## CAR 6:0;O2

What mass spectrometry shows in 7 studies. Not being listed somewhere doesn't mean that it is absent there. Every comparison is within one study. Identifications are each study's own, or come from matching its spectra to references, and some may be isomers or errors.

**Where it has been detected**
blood serum (Homo sapiens)	4 studies
blood plasma (Homo sapiens)	1 study
cerebrospinal fluid (Homo sapiens)	1 study
urine (Homo sapiens)	1 study
liver (Mus musculus)	1 study

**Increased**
gallstone disease with Liver-Gallbladder Damp-Heat syndrome vs healthy [serum of adult humans with gallstone disease vs serum of adult humans]: 1.8× (n=28)